## GSTU4 Glutathione S-transferase U4, Arabidopsis thaliana

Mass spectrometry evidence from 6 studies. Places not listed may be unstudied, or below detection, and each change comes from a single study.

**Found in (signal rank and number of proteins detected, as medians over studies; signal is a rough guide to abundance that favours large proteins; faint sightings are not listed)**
- seed: no. 1700 of 7800 (1 study)
- whole plant: no. 5500 of 10000 (1 study)

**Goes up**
- ciaf1-1 mutant vs wild type Col-0 — leaves of mature rosette of Arabidopsis thaliana — 2.3x (n=2)
- snap33-1 mutant vs wild type — 12-day-old Arabidopsis thaliana seedlings — 4.6x (n=3)
- nitrogen starvation vs control with nitrogen — Arabidopsis thaliana Col-0 plants — 7.3x (n=4)
- nitrogen starvation vs control with nitrogen, in atg5 knockout — Arabidopsis thaliana plants — 14x (n=4)
- nitrogen starvation vs control with nitrogen, in atg7 knockout — Arabidopsis thaliana plants — 16x (n=4)
- nitrogen starvation vs control with nitrogen, in atg8 nine-gene mutant — Arabidopsis thaliana plants — 15x (n=4)

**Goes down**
- imbibed (48 h) vs after-ripened seeds, monosomal fraction — seeds of Arabidopsis thaliana accession Cvi-0 — 2.1x (n=3)